# CD59 glycoprotein (CD59) in Sus scrofa

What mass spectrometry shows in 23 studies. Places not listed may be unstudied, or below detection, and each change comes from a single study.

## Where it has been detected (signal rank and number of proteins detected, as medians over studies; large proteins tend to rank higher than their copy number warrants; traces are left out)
sperm  #200 of 1800 (1 study)
cerebrospinal fluid  #190 of 740 (1 study)
pituitary gland  #620 of 6400 (1 study)
lung  #410 of 2800 (2 studies, 240 to 570)
lung  #660 of 6100 (1 study)
glomerulus  #420 of 1400 (1 study)
caudate nucleus  #930 of 5100 (1 study)
sperm  #540 of 1700 (1 study)
adenohypophysis  #770 of 2600 (1 study)
breast  #710 of 2200 (1 study)
small intestine submucosa  #640 of 1300 (1 study)
pancreas  #1600 of 6500 (2 studies, 1600 to 1700)
longissimus dorsi muscle  #1900 of 5100 (1 study)
vocal fold  #1100 of 1600 (1 study)
cerebral cortex  #1800 of 4600 (1 study)
lung upper lobe  #1500 of 2900 (1 study)
lung lower lobe  #1600 of 3200 (1 study)
right ventricle  #2900 of 5000 (1 study)
left ventricle  #2900 of 5000 (1 study)
right atrium  #3000 of 5200 (1 study)
left atrium  #3200 of 5200 (1 study)

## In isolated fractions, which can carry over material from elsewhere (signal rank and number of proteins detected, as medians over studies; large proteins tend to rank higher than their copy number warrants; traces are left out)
seminal plasma, extracellular vesicles  #120 of 1500 (4 studies, 34 to 360)
gastric parietal cells, tubulovesicles  #570 of 2400 (1 study)
gastric parietal cells, stimulation-associated vesicles  #730 of 2400 (1 study)

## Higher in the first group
backfat of Ningxiang barrow pigs | 240 days vs 60 days of age | 1.7x (n=3)
backfat of Ningxiang barrow pigs | 360 days vs 60 days of age | 1.6x (n=3)
longissimus dorsi muscle of small-body Lijiang pigs | 6 months vs 0 months old, small-body Lijiang pigs | 2.7x (n=3)
satellite cells isolated from skeletal muscle of 3-day-old pigs and expanded in culture | differentiated vs proliferating, DMD | quantified only in DMD differentiated (n=4)